== PR domain zinc finger protein 8 (Prdm8), Mus musculus ==

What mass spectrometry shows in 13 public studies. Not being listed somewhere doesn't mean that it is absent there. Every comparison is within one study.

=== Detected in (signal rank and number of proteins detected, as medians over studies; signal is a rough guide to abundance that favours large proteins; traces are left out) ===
- retina — no. 2600 of 5900 (6 studies, 1200 to 4300)
- cortical neurons — no. 3600 of 8600 (1 study)
- hippocampal neurons — no. 3800 of 8000 (1 study)
- neural retina — no. 3300 of 5300 (1 study)
- hippocampus — no. 4900 of 8400 (1 study)

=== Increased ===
- E15.5 vs E14 — neocortex lysate of CD-1 mice — 1.7× (n=3)

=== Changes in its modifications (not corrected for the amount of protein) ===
- S242 phosphorylation (Q8BZ97): pilocarpine-induced status epilepticus vs mock treatment, both 4 h after, diazepam given to both — hippocampus of adult male C57BL/6N mice — 2.1× higher (n=4)
- S506 phosphorylation (Q8BZ97): TrkC D240A;D242A knock-in vs wild type — cortex of 4-6 week-old mice — 1.4× higher (n=4)